**Hippocalcin-like protein 4 (Hpcal4), Mus musculus [Q8BGZ1]**

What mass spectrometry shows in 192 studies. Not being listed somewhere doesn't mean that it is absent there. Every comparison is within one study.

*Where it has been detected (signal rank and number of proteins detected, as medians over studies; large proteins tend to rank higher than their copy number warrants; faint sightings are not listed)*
- dentate gyrus granule cell layer | #120 of 3700 (1 study)
- hippocampal CA pyramidal cell layer | #200 of 3800 (1 study)
- hippocampal graft (Homo sapiens with Mus musculus) | #280 of 7600 (1 study)
- corpus callosum | #380 of 5100 (2 studies, 210 to 540)
- olfactory bulb | #400 of 4800 (2 studies, 330 to 460)
- nucleus accumbens | #290 of 1700 (4 studies, 160 to 600)
- hippocampus | #470 of 4200 (44 studies, middle half 310 to 700)
- frontal cortex | #490 of 4200 (3 studies, 70 to 1200)
- striatum | #530 of 4900 (10 studies, middle half 350 to 610)
- cerebral cortex | #530 of 4800 (14 studies, middle half 300 to 820)
- caudate putamen | #310 of 1500 (1 study)
- prefrontal cortex | #620 of 5600 (4 studies, 250 to 1900)
- brain | #640 of 4400 (46 studies, middle half 400 to 1100)
- thalamus | #760 of 5200 (2 studies, 480 to 1000)
- cortex | #550 of 2500 (5 studies, 420 to 920)
- forebrain excitatory neurons | #760 of 4700 (1 study)
- motor cortex | #520 of 2100 (1 study)
- medial prefrontal cortex | #580 of 2400 (1 study)
- mixed forebrain culture | #700 of 3300 (1 study)
- ventral mesencephalon | #490 of 1500 (1 study)
- medial forebrain bundle | #510 of 1500 (1 study)
- hypothalamus | #880 of 3900 (9 studies, middle half 570 to 990)
- dentate gyrus | #1100 of 3800 (2 studies, 850 to 1400)
- cortical neurons | #1500 of 5400 (6 studies, 280 to 2500)
- hippocampal neurons | #1900 of 7300 (2 studies, 1900 to 2000)
- ventral tegmental area | #1300 of 3200 (1 study)
- retina | #1600 of 4600 (8 studies, middle half 1200 to 1900)
- cultured hippocampal neurons | #1600 of 4400 (1 study)
- neural retina | #1900 of 6200 (2 studies, 1300 to 2600)
- hippocampal slice culture | #1000 of 1700 (1 study)
- circle of Willis | #1600 of 4000 (1 study)
- inhibitory forebrain neurons | #1800 of 3800 (1 study)
- cerebral microvessels | #1400 of 2300 (1 study)
- forebrain | #2100 of 4700 (2 studies, 740 to 3400)
- primary neurons | #3000 of 9200 (1 study)
- cortico-hippocampal neurons | #2000 of 3800 (1 study)
- cerebellum | #2800 of 6600 (5 studies, 510 to 3900)
- midbrain | #2900 of 5100 (1 study)
- microglia | #4200 of 7800 (2 studies, 2300 to 6200)
- colon | #4500 of 7500 (1 study)
- cardiac outflow tract | #4200 of 6200 (1 study)

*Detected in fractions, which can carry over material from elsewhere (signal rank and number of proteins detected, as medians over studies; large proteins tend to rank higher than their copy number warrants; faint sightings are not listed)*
- brain, synaptoneurosomes | #150 of 4300 (1 study)
- cerebral cortex, cytosol | #260 of 8200 (1 study)
- hippocampus, cytosol | #260 of 7800 (1 study)
- striatum, synaptosomes | #290 of 7800 (1 study)
- cerebral cortex, synaptosomes | #340 of 8100 (1 study)
- hippocampus, soluble fraction | #150 of 1500 (1 study)
- brain, synaptic vesicles | #240 of 3100 (1 study)
- hippocampus, synaptosomes | #280 of 4000 (4 studies, 200 to 870)
- cortical neuron neurites, neurites | #320 of 4500 (1 study)
- frontal cortex, synaptosomes | #270 of 2800 (1 study)
- cortical neuron soma, soma | #450 of 5800 (1 study)
- brain, extracellular vesicles | #370 of 2100 (3 studies, 260 to 550)
- cerebral cortex, synaptoneurosomes | #620 of 5500 (2 studies, 570 to 670)
- hippocampus, FACS-sorted mossy fiber synaptosomes | #460 of 2400 (1 study)
- hippocampus, P2 membrane fraction | #640 of 2900 (1 study)
- synaptosomes | #680 of 3000 (1 study)
- striatum, synaptic membranes | #620 of 2400 (1 study)
- inferior colliculus, synaptosome-enriched P2 fraction | #880 of 4700 (1 study)
- brain, mitochondria | #710 of 2700 (2 studies, 590 to 820)
- brain microvessels, microvascular fragments | #1300 of 9100 (1 study)
- brain, membranes | #900 of 4000 (2 studies, 660 to 1100)
- prefrontal cortex, synaptic membranes | #840 of 3100 (1 study)

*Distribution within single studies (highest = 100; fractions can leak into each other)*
- brain 100, liver 8, kidney 7
- cerebral cortex 100, hippocampus 88, cerebellum 21
- brain 100, liver 11, kidney 8
- brain 100, large intestine 1
- hippocampus 100, septum 84, frontal cortex 83, olfactory bulb 79, down to cerebellum 8

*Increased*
- 4 weeks vs 1 week of age, in brain of C57BL/6J mice: 2.9× (n=9)
- APP NL-G-F knock-in vs wild type, 12 months old, in CD11b-positive microglia isolated from cerebrum of mice: 6.6× (n=3)
- P0 vs E17, in neocortex lysate of CD-1 mice: 2.7× (n=3)
- round spermatids vs late diplotene spermatocytes, in sorted male germ cells from mouse testis: 3.2× (n=3)

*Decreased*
- heterozygous Chchd10 mutant knock-in vs wild type, in heart tissue of mice: 1.3× (n=4)
- R6/2 vs non-carrier, both with astrocyte-targeted ZFP, in striatum of mice: 2.3× (n=3)

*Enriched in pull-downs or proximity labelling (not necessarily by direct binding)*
- Aldh1l1-TurboID astrocyte pull-down vs no-TurboID control pull-down, in streptavidin pull-downs from cortex of adult mice: 2.7× (n=5)
- APEX2 labeling vs APEX2-negative control, in streptavidin pull-downs from medial forebrain bundle of adult mice with APEX2 expressed in dopaminergic neurons: 2.9× (n=4)
- APEX2 labeling vs APEX2-negative control, in streptavidin pull-downs from striatum of adult mice with APEX2 expressed in dopaminergic neurons: 7× (n=4)
- APEX2 labeling vs APEX2-negative control, in streptavidin pull-downs from ventral midbrain of adult mice with APEX2 expressed in dopaminergic neurons: 6.7× (n=4)

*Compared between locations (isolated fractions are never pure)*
- brain capillary fraction vs whole brain lysate, in Mus musculus: 8.3× lower (n=4)
- isolated brain endothelial cells vs full brain tissue, in Mus musculus: 190× lower (n=4)
- cerebellum vs hippocampus, males, in Mus musculus synaptic membranes: 4.9× lower (n=4)
- cerebellum vs frontal cortex, in Mus musculus: 11× lower (n=8)
- kidney vs brain, in Mus musculus: 14× lower (n=2)
- kidney vs brain, in Mus musculus: 12× lower (n=2)
- liver vs brain, in Mus musculus: 12× lower (n=2)
- liver vs brain, in Mus musculus: 9× lower (n=2)